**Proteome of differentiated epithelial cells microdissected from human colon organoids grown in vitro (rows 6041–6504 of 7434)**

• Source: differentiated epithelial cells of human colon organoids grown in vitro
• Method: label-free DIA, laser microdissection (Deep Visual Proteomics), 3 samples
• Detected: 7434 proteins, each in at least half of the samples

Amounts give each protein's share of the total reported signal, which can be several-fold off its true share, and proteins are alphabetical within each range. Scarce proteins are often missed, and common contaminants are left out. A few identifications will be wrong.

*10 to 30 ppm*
CDR2 (Cerebellar degeneration-related protein 2); EML1 (Echinoderm microtubule-associated protein-like 1); KCTD12 (BTB/POZ domain-containing protein KCTD12); POU2F1 (POU domain, class 2, transcription factor 1); SETDB1 (Histone-lysine N-methyltransferase SETDB1); SYNE3 (Nesprin-3); TRIB3 (Tribbles homolog 3); UNC93B1 (Protein unc-93 homolog B1).

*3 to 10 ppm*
ABCD1 (ATP-binding cassette sub-family D member 1); ACSM4 (Acyl-coenzyme A synthetase ACSM4, mitochondrial); ACTR8 (Actin-related protein 8); ACYP2 (Acylphosphatase-2); AHR (Aryl hydrocarbon receptor); ALKBH4 (Alpha-ketoglutarate-dependent dioxygenase alkB homolog 4); ANAPC16 (Anaphase-promoting complex subunit 16); ANAPC2 (Anaphase-promoting complex subunit 2); ANAPC4 (Anaphase-promoting complex subunit 4); ANAPC5 (Anaphase-promoting complex subunit 5); ANGPTL4 (Angiopoietin-related protein 4); ANKRD52 (Serine/threonine-protein phosphatase 6 regulatory ankyrin repeat subunit C); ANLN (Anillin); AP1S2 (AP-1 complex subunit sigma-2); AP1S3 (AP-1 complex subunit sigma-3); APBB2 (Amyloid beta precursor protein binding family B member 2); APC (Adenomatous polyposis coli protein); ARID5B (AT-rich interactive domain-containing protein 5B); ARL6IP6 (ADP-ribosylation factor-like protein 6-interacting protein 6); ARMC6 (Armadillo repeat-containing protein 6).
ARR3 (Arrestin-C); ARSD (Arylsulfatase D); ATF7 (Cyclic AMP-dependent transcription factor ATF-7); ATG12 (Ubiquitin-like protein ATG12); AZU1 (Azurocidin); B3GNT8 (UDP-GlcNAc:betaGal beta-1,3-N-acetylglucosaminyltransferase 8); BAD (Bcl2-associated agonist of cell death); BANP (Protein BANP); BCAR3 (Breast cancer anti-estrogen resistance protein 3); BCO1 (Beta,beta-carotene 15,15'-dioxygenase); BLTP3B (Bridge-like lipid transfer protein family member 3B); BOLA3 (BolA-like protein 3); BORCS7 (BLOC-1-related complex subunit 7); BORCS8 (BLOC-1-related complex subunit 8); BPIFA2 (BPI fold-containing family A member 2); BRD1 (Bromodomain-containing protein 1); BRD3 (Bromodomain-containing protein 3); BTN3A3 (Butyrophilin subfamily 3 member A3); C12orf57 (Protein C10); C14orf119 (Uncharacterized protein C14orf119).
C1orf226 (Uncharacterized protein C1orf226); C2CD2L (Phospholipid transfer protein C2CD2L); C2orf69 (Mitochondrial protein C2orf69); C2orf88 (Small membrane A-kinase anchor protein); C9orf40 (Uncharacterized protein C9orf40); CADM1 (Cell adhesion molecule 1); CALCOCO2 (Calcium-binding and coiled-coil domain-containing protein 2); CARD10 (Caspase recruitment domain-containing protein 10); CASP10 (Caspase-10); CASP4 (Caspase-4); CASP5 (Caspase-5); CASP9 (Caspase-9); CASZ1 (Zinc finger protein castor homolog 1); CCDC117 (Coiled-coil domain-containing protein 117); CCDC127 (Coiled-coil domain-containing protein 127); CCDC137 (Coiled-coil domain-containing protein 137); CCDC28A (Coiled-coil domain-containing protein 28A); CCDC59 (Thyroid transcription factor 1-associated protein 26); CCDC9B (Coiled-coil domain-containing protein 9B); CCNH (Cyclin-H).
CCNL1 (Cyclin-L1); CDK13 (Cyclin-dependent kinase 13); CDK16 (Cyclin-dependent kinase 16); CDK19 (Cyclin-dependent kinase 19); CDK4 (Cyclin-dependent kinase 4); CDKN1C (Cyclin-dependent kinase inhibitor 1C); CEP63 (Centrosomal protein of 63 kDa); CFAP92 (Isoform of Q9ULG3, Uncharacterized protein CFAP92); CHI3L1 (Chitinase-3-like protein 1); CHKB (Choline/ethanolamine kinase); CHM (Rab proteins geranylgeranyltransferase component A 1); CHST5 (Carbohydrate sulfotransferase 5); CHUK (Inhibitor of nuclear factor kappa-B kinase subunit alpha); CHURC1 (Protein Churchill); CKS1B (Cyclin-dependent kinases regulatory subunit 1); CLASRP (CLK4-associating serine/arginine rich protein); CLIC2 (Chloride intracellular channel protein 2); CMPK2 (UMP-CMP kinase 2, mitochondrial); CMTR2 (Cap-specific mRNA (nucleoside-2'-O-)-methyltransferase 2); CNOT8 (CCR4-NOT transcription complex subunit 8).
CNTROB (Centrobin); COL3A1 (Collagen alpha-1(III) chain); COMP (Cartilage oligomeric matrix protein); COQ8B (Atypical kinase COQ8B, mitochondrial); CPB2 (Carboxypeptidase B2); CRACDL (CRACD-like protein); CRELD2 (Protein disulfide isomerase CRELD2); CRIP2 (Cysteine-rich protein 2); CROT (Peroxisomal carnitine O-octanoyltransferase); CRYBG3 (Very large A-kinase anchor protein); CSPG4 (Chondroitin sulfate proteoglycan 4); CSRP2 (Cysteine and glycine-rich protein 2); CST5 (Cystatin-D); CTNNBIP1 (Beta-catenin-interacting protein 1); CUL7 (Cullin-7); CYB5R2 (NADH-cytochrome b5 reductase 2); CYP2C18 (Cytochrome P450 2C18); CYP3A5 (Cytochrome P450 3A5); CYTH2 (Cytohesin-2); D2HGDH (D-2-hydroxyglutarate dehydrogenase, mitochondrial).
DCAF5 (DDB1- and CUL4-associated factor 5); DCP1B (mRNA-decapping enzyme 1B); DDX51 (ATP-dependent RNA helicase DDX51); DFFB (DNA fragmentation factor subunit beta); DGKZ (Diacylglycerol kinase zeta); DGUOK (Deoxyguanosine kinase, mitochondrial); DHRS13 (Dehydrogenase/reductase SDR family member 13); DHX35 (Probable ATP-dependent RNA helicase DHX35); DNAJB4 (DnaJ homolog subfamily B member 4); DNAJC15 (DnaJ homolog subfamily C member 15); DNMBP (Dynamin-binding protein); DOCK11 (Dedicator of cytokinesis protein 11); DPF3 (Zinc finger protein DPF3); DPT (Dermatopontin); DPYS (Dihydropyrimidinase); DUS1L (tRNA-dihydrouridine(16/17) synthase [NAD(P)(+)]-like); DUSP11 (RNA/RNP complex-1-interacting phosphatase); DVL3 (Segment polarity protein dishevelled homolog DVL-3); E2F4 (Transcription factor E2F4); EDEM1 (ER degradation-enhancing alpha-mannosidase-like protein 1).
EDEM2 (ER degradation-enhancing alpha-mannosidase-like protein 2); EED (Polycomb protein EED); EEPD1 (Endonuclease/exonuclease/phosphatase family domain-containing protein 1); EFNB2 (Ephrin-B2); EHD3 (EH domain-containing protein 3); EIF2AK4 (eIF-2-alpha kinase GCN2); ELL (RNA polymerase II elongation factor ELL); ELMO1 (Engulfment and cell motility protein 1); ENTPD6 (Ectonucleoside triphosphate diphosphohydrolase 6); ERAL1 (GTPase Era, mitochondrial); ERI1 (3'-5' exoribonuclease 1); EXPH5 (Exophilin-5); EYA3 (Protein phosphatase EYA3); FAM117B (Protein FAM117B); FAM168A (Protein FAM168A); FAM171A1 (Protein FAM171A1); FANCI (Fanconi anemia group I protein); FBXL15 (F-box/LRR-repeat protein 15); FBXO28 (F-box only protein 28); FBXO3 (F-box only protein 3).
FBXO38 (F-box only protein 38); FCF1 (rRNA-processing protein FCF1 homolog); FHIT (Bis(5'-adenosyl)-triphosphatase); FMN1 (Formin-1); FNBP1 (Formin-binding protein 1); FOXP1 (Forkhead box protein P1); FOXP4 (Forkhead box protein P4); FPGS (Folylpolyglutamate synthase, mitochondrial); FUT4 (Alpha-(1,3)-fucosyltransferase 4); FZD5 (Frizzled-5); GALNT8 (Probable polypeptide N-acetylgalactosaminyltransferase 8); GCNT1 (Beta-1,3-galactosyl-O-glycosyl-glycoprotein beta-1,6-N-acetylglucosaminyltransferase); GEMIN6 (Gem-associated protein 6); GET1 (Guided entry of tail-anchored proteins factor 1); GFER (FAD-linked sulfhydryl oxidase ALR); GFOD1 (Glucose-fructose oxidoreductase domain-containing protein 1); GIMAP8 (GTPase IMAP family member 8); GNB1L (Guanine nucleotide-binding protein subunit beta-like protein 1); GNG10 (Guanine nucleotide-binding protein G(I)/G(S)/G(O) subunit gamma-10); GPAT4 (Glycerol-3-phosphate acyltransferase 4).
GPC1 (Glypican-1); GPCPD1 (Glycerophosphocholine phosphodiesterase GPCPD1); GRAMD4 (GRAM domain-containing protein 4); GSTCD (Glutathione S-transferase C-terminal domain-containing protein); GTF2H5 (General transcription factor IIH subunit 5); GUCA2A (Guanylin); HAUS1 (HAUS augmin-like complex subunit 1); HAUS3 (HAUS augmin-like complex subunit 3); HAUS4 (HAUS augmin-like complex subunit 4); HECTD4 (Probable E3 ubiquitin-protein ligase HECTD4); HELZ (Probable helicase with zinc finger domain); HIRA (Protein HIRA); HMGCR (3-hydroxy-3-methylglutaryl-coenzyme A reductase); HSF1 (Heat shock factor protein 1); HSPA12A (Heat shock 70 kDa protein 12A); HSPA1L (Heat shock 70 kDa protein 1-like); HTRA1 (Serine protease HTRA1); HYCC2 (Hyccin 2); IBTK (Inhibitor of Bruton tyrosine kinase); IDUA (Alpha-L-iduronidase).
IFT74 (Intraflagellar transport protein 74 homolog); IGF1R (Insulin-like growth factor 1 receptor); IKBIP (Inhibitor of nuclear factor kappa-B kinase-interacting protein); IL10RB (Interleukin-10 receptor subunit beta); IMPACT (Protein IMPACT); ING1 (Inhibitor of growth protein 1); ING2 (Inhibitor of growth protein 2); INO80E (INO80 complex subunit E); INPP4A (Inositol polyphosphate-4-phosphatase type I A); INTS15 (Integrator complex subunit 15); IPO13 (Importin-13); IRAK1 (Interleukin-1 receptor-associated kinase 1); IRF2BPL (Probable E3 ubiquitin-protein ligase IRF2BPL); IYD (Iodotyrosine deiodinase 1); KAT6A (Histone acetyltransferase KAT6A); KAT6B (Histone acetyltransferase KAT6B); KATNA1 (Katanin p60 ATPase-containing subunit A1); KDF1 (Keratinocyte differentiation factor 1); KDM6A (Lysine-specific demethylase 6A); KIAA1143 (Uncharacterized protein KIAA1143).
KIF2C (Kinesin-like protein KIF2C); KIF3A (Kinesin-like protein KIF3A); KIFAP3 (Kinesin-associated protein 3); KIFC1 (Kinesin-like protein KIFC1); KIRREL1 (Kin of IRRE-like protein 1); KLK11 (Kallikrein-11); KMT2C (Histone-lysine N-methyltransferase 2C); KRI1 (Protein KRI1 homolog); L3MBTL3 (Lethal(3)malignant brain tumor-like protein 3); LAGE3 (EKC/KEOPS complex subunit LAGE3); LCN2 (Neutrophil gelatinase-associated lipocalin); LFNG (Beta-1,3-N-acetylglucosaminyltransferase lunatic fringe); LILRB5 (Leukocyte immunoglobulin-like receptor subfamily B member 5); LIPE (Hormone-sensitive lipase); LPCAT1 (Lysophosphatidylcholine acyltransferase 1); LPO (Lactoperoxidase); LRCH3 (DISP complex protein LRCH3); LRG1 (Leucine-rich alpha-2-glycoprotein); LRIG1 (Leucine-rich repeats and immunoglobulin-like domains protein 1); LRRC8A (Volume-regulated anion channel subunit LRRC8A).
LRRC8D (Volume-regulated anion channel subunit LRRC8D); LYRM2 (LYR motif-containing protein 2); MAFG (Transcription factor MafG); MALSU1 (Mitochondrial assembly of ribosomal large subunit protein 1); MAP2K7 (Dual specificity mitogen-activated protein kinase kinase 7); MAP3K5 (Mitogen-activated protein kinase kinase kinase 5); MAPKAP1 (Target of rapamycin complex 2 subunit MAPKAP1); MASP2 (Mannan-binding lectin serine protease 2); MAX (Protein max); MBOAT1 (Membrane-bound glycerophospholipid O-acyltransferase 1); MCM3AP (Germinal-center associated nuclear protein); MCRIP2 (MAPK regulated corepressor interacting protein 2); MCTP2 (Multiple C2 and transmembrane domain-containing protein 2); MECOM (Histone-lysine N-methyltransferase MECOM); MED13 (Mediator of RNA polymerase II transcription subunit 13); MED20 (Mediator of RNA polymerase II transcription subunit 20); MED22 (Mediator of RNA polymerase II transcription subunit 22); MED30 (Mediator of RNA polymerase II transcription subunit 30); MFSD5 (Molybdate-anion transporter); MGAT4A (Alpha-1,3-mannosyl-glycoprotein 4-beta-N-acetylglucosaminyltransferase A).
MIB1 (E3 ubiquitin-protein ligase MIB1); MKRN1 (E3 ubiquitin-protein ligase makorin-1); MLKL (Mixed lineage kinase domain-like protein); MON1B (Vacuolar fusion protein MON1 homolog B); MRPL30 (Large ribosomal subunit protein uL30m); MTERF4 (Transcription termination factor 4, mitochondrial); MTMR3 (Phosphatidylinositol-3,5-bisphosphate 3-phosphatase MTMR3); MTMR9 (Myotubularin-related protein 9); MYCBP2 (E3 ubiquitin-protein ligase MYCBP2); MYEF2 (Isoform of Q9P2K5, Myelin expression factor 2); MYO19 (Unconventional myosin-XIX); MYO1G (Unconventional myosin-Ig); NAA38 (N-alpha-acetyltransferase 38, NatC auxiliary subunit); NAA80 (N-alpha-acetyltransferase 80); NAALADL2 (Inactive N-acetylated-alpha-linked acidic dipeptidase-like protein 2); NADK (NAD kinase); NAGA (Alpha-N-acetylgalactosaminidase); NAPEPLD (N-acyl-phosphatidylethanolamine-hydrolyzing phospholipase D); NBR1 (Next to BRCA1 gene 1 protein); NCOA1 (Nuclear receptor coactivator 1).
NCS1 (Neuronal calcium sensor 1); NEB (Nebulin); NFRKB (Nuclear factor related to kappa-B-binding protein); NKPD1 (NTPase KAP family P-loop domain-containing protein 1); NME7 (Nucleoside diphosphate kinase homolog 7); NMNAT3 (Nicotinamide/nicotinic acid mononucleotide adenylyltransferase 3); NOM1 (Nucleolar MIF4G domain-containing protein 1); NOMO2 (BOS complex subunit NOMO2); NOS1AP (Carboxyl-terminal PDZ ligand of neuronal nitric oxide synthase protein); NPHP1 (Nephrocystin-1); NR2C2 (Nuclear receptor subfamily 2 group C member 2); NSD2 (Histone-lysine N-methyltransferase NSD2); NSL1 (Kinetochore-associated protein NSL1 homolog); NSMCE3 (Non-structural maintenance of chromosomes element 3 homolog); NSMCE4A (Non-structural maintenance of chromosomes element 4 homolog A); NSUN6 (tRNA (cytosine(72)-C(5))-methyltransferase NSUN6); NT5C3B (7-methylguanosine phosphate-specific 5'-nucleotidase); NUP42 (Nucleoporin NUP42); NXN (Nucleoredoxin); NXPE1 (NXPE family member 1).
NXPE4 (NXPE family member 4); ORC5 (Origin recognition complex subunit 5); PACS2 (Phosphofurin acidic cluster sorting protein 2); PALM3 (Paralemmin-3); PARP10 (Protein mono-ADP-ribosyltransferase PARP10); PCP4 (Calmodulin regulator protein PCP4); PDE5A (cGMP-specific 3',5'-cyclic phosphodiesterase); PDE6D (Retinal rod rhodopsin-sensitive cGMP 3',5'-cyclic phosphodiesterase subunit delta); PEAK1 (Inactive tyrosine-protein kinase PEAK1); PEX16 (Peroxisomal membrane protein PEX16); PHACTR2 (Phosphatase and actin regulator 2); PHC3 (Polyhomeotic-like protein 3); PHF10 (PHD finger protein 10); PHF8 (Histone lysine demethylase PHF8); PHLDA1 (Pleckstrin homology-like domain family A member 1); PHLPP2 (PH domain leucine-rich repeat-containing protein phosphatase 2); PIBF1 (Progesterone-induced-blocking factor 1); PIK3CB (Phosphatidylinositol 4,5-bisphosphate 3-kinase catalytic subunit beta isoform); PLCXD1 (PI-PLC X domain-containing protein 1); PLEKHG6 (Pleckstrin homology domain-containing family G member 6).
POLG2 (DNA polymerase subunit gamma-2); POLR2F (DNA-directed RNA polymerases I, II, and III subunit RPABC2); POMGNT1 (Protein O-linked-mannose beta-1,2-N-acetylglucosaminyltransferase 1); POMGNT2 (Protein O-linked-mannose beta-1,4-N-acetylglucosaminyltransferase 2); PPM1F (Protein phosphatase 1F); PPM1L (Protein phosphatase 1L); PPP2R2D (Serine/threonine-protein phosphatase 2A 55 kDa regulatory subunit B delta isoform); PPP2R5B (Serine/threonine-protein phosphatase 2A 56 kDa regulatory subunit beta isoform); PRADC1 (Protease-associated domain-containing protein 1); PRKAB2 (5'-AMP-activated protein kinase subunit beta-2); PRKACB (cAMP-dependent protein kinase catalytic subunit beta); PROM2 (Prominin-2); PRPF18 (Pre-mRNA-splicing factor 18); PTAR1 (Protein prenyltransferase alpha subunit repeat-containing protein 1); PTCD1 (Pentatricopeptide repeat-containing protein 1, mitochondrial); PTEN (Phosphatidylinositol 3,4,5-trisphosphate 3-phosphatase and dual-specificity protein phosphatase PTEN); PTP4A1 (Protein tyrosine phosphatase type IVA 1); PVR (Poliovirus receptor); PXMP4 (Peroxisomal membrane protein 4); PYROXD2 (Pyridine nucleotide-disulfide oxidoreductase domain-containing protein 2).
R3HDM2 (R3H domain-containing protein 2); RAB11FIP5 (Rab11 family-interacting protein 5); RAB12 (Ras-related protein Rab-12); RABEPK (Rab9 effector protein with kelch motifs); RALGAPA1 (Ral GTPase-activating protein subunit alpha-1); RASEF (Ras and EF-hand domain-containing protein); RBIS (Ribosomal biogenesis factor); RBKS (Ribokinase); RBL2 (Retinoblastoma-like protein 2); RBMS2 (RNA-binding motif, single-stranded-interacting protein 2); RC3H1 (Roquin-1); REPIN1 (DNA-binding protein REPIN1); RHBDD2 (Rhomboid domain-containing protein 2); RLIG1 (RNA ligase 1); RNASEH2B (Ribonuclease H2 subunit B); RNF169 (E3 ubiquitin-protein ligase RNF169); RNF170 (E3 ubiquitin-protein ligase RNF170); RNGTT (mRNA-capping enzyme); ROGDI (Protein rogdi homolog); RPAIN (RPA-interacting protein).
RPS6KA5 (Ribosomal protein S6 kinase alpha-5); RSBN1L (Lysine-specific demethylase RSBN1L); RSPRY1 (RING finger and SPRY domain-containing protein 1); RUNDC1 (RUN domain-containing protein 1); RWDD1 (RWD domain-containing protein 1); SCGB1D2 (Secretoglobin family 1D member 2); SCYL3 (Protein-associating with the carboxyl-terminal domain of ezrin); SDC4 (Syndecan-4); SDR16C5 (Epidermal retinol dehydrogenase 2); SECISBP2L (Selenocysteine insertion sequence-binding protein 2-like); SEL1L3 (Protein sel-1 homolog 3); SEMG2 (Semenogelin-2); SEPTIN4 (Septin-4); SERINC1 (Serine incorporator 1); SETD7 (Histone-lysine N-methyltransferase SETD7); SETMAR (Histone-lysine N-methyltransferase SETMAR); SFXN5 (Sideroflexin-5); SLC19A1 (Reduced folate transporter); SLC25A19 (Mitochondrial thiamine pyrophosphate carrier); SLC25A46 (Mitochondrial outer membrane protein SLC25A46).
SLC26A3 (Chloride anion exchanger); SLC29A1 (Equilibrative nucleoside transporter 1); SLC30A6 (Zinc transporter 6); SLC39A10 (Zinc transporter ZIP10); SLC39A6 (Zinc transporter ZIP6); SLC3A1 (Amino acid transporter heavy chain SLC3A1); SLC44A3 (Choline transporter-like protein 3); SLC51B (Organic solute transporter subunit beta); SLFN5 (Schlafen family member 5); SMARCAL1 (SWI/SNF-related matrix-associated actin-dependent regulator of chromatin subfamily A-like protein 1); SMC6 (Structural maintenance of chromosomes protein 6); SMG9 (Nonsense-mediated mRNA decay factor SMG9); SNX11 (Sorting nexin-11); SNX18 (Sorting nexin-18); SOAT1 (Sterol O-acyltransferase 1); SOWAHA (Ankyrin repeat domain-containing protein SOWAHA); SPHK2 (Sphingosine kinase 2); SPRYD3 (SPRY domain-containing protein 3); SPRYD7 (SPRY domain-containing protein 7); SRA1 (Steroid receptor RNA activator 1).
STAMBPL1 (AMSH-like protease); STC2 (Stanniocalcin-2); STEEP1 (STING ER exit protein); STK11IP (Serine/threonine-protein kinase 11-interacting protein); STX19 (Syntaxin-19); SUZ12 (Polycomb protein SUZ12); TACC3 (Transforming acidic coiled-coil-containing protein 3); TAF10 (Transcription initiation factor TFIID subunit 10); TAF4 (Transcription initiation factor TFIID subunit 4); TAOK1 (Serine/threonine-protein kinase TAO1); TBC1D14 (TBC1 domain family member 14); TEF (Thyrotroph embryonic factor); TGFBR2 (TGF-beta receptor type-2); THAP12 (52 kDa repressor of the inhibitor of the protein kinase); TMCC3 (Transmembrane and coiled-coil domain protein 3); TMED8 (Protein TMED8); TMEM106B (Transmembrane protein 106B); TMEM201 (Transmembrane protein 201); TMEM223 (Transmembrane protein 223); TNFRSF10A (Tumor necrosis factor receptor superfamily member 10A).
TNFRSF10B (Tumor necrosis factor receptor superfamily member 10B); TNRC6B (Trinucleotide repeat-containing gene 6B protein); TPRG1 (Tumor protein p63-regulated gene 1 protein); TPRKB (EKC/KEOPS complex subunit TPRKB); TPX2 (Targeting protein for Xklp2); TRAF3IP2 (E3 ubiquitin ligase TRAF3IP2); TRAF7 (E3 ubiquitin-protein ligase TRAF7); TRANK1 (TPR and ankyrin repeat-containing protein 1); TRIM14 (Tripartite motif-containing protein 14); TRIM22 (E3 ubiquitin-protein ligase TRIM22); TRIM26 (Tripartite motif-containing protein 26); TRIM38 (E3 ubiquitin-protein ligase TRIM38); TRIM41 (E3 ubiquitin-protein ligase TRIM41); TRIT1 (tRNA dimethylallyltransferase); TRMU (Mitochondrial tRNA-specific 2-thiouridylase 1); TSEN54 (tRNA-splicing endonuclease subunit Sen54); TTC39B (Tetratricopeptide repeat protein 39B); TTC5 (Tetratricopeptide repeat protein 5); TTF2 (Transcription termination factor 2); TTI1 (TELO2-interacting protein 1 homolog).
TTMP (TPA-induced transmembrane protein); TUBB2B (Tubulin beta-2B chain); TUBB4A (Tubulin beta-4A chain); TYW1 (S-adenosyl-L-methionine-dependent tRNA 4-demethylwyosine synthase TYW1); UBL7 (Ubiquitin-like protein 7); UHRF1 (E3 ubiquitin-protein ligase UHRF1); UHRF2 (E3 ubiquitin-protein ligase UHRF2); UIMC1 (BRCA1-A complex subunit RAP80); UPP1 (Uridine phosphorylase 1); URB2 (Unhealthy ribosome biogenesis protein 2 homolog); URM1 (Ubiquitin-related modifier 1); USP16 (Ubiquitin carboxyl-terminal hydrolase 16); USP36 (Ubiquitin carboxyl-terminal hydrolase 36); VHL (von Hippel-Lindau disease tumor suppressor); VSIG8 (V-set and immunoglobulin domain-containing protein 8); WDR54 (WD repeat-containing protein 54); WDR6 (tRNA (34-2'-O)-methyltransferase regulator WDR6); WDR7 (WD repeat-containing protein 7); WIPI1 (WD repeat domain phosphoinositide-interacting protein 1); XPO6 (Exportin-6).
YEATS2 (YEATS domain-containing protein 2); YEATS4 (YEATS domain-containing protein 4); YIF1A (Protein YIF1A); ZER1 (Protein zer-1 homolog); ZFYVE1 (Zinc finger FYVE domain-containing protein 1); ZGPAT (Zinc finger CCCH-type with G patch domain-containing protein); ZMIZ2 (Zinc finger MIZ domain-containing protein 2); ZNF24 (Zinc finger protein 24); ZNF281 (Zinc finger protein 281); ZNF511 (Zinc finger protein 511); ZNF524 (Zinc finger protein 524); ZNF574 (Zinc finger protein 574); ZNF609 (Zinc finger protein 609); ZNHIT2 (Zinc finger HIT domain-containing protein 2); ZWILCH (Protein zwilch homolog); ZZZ3 (ZZ-type zinc finger-containing protein 3).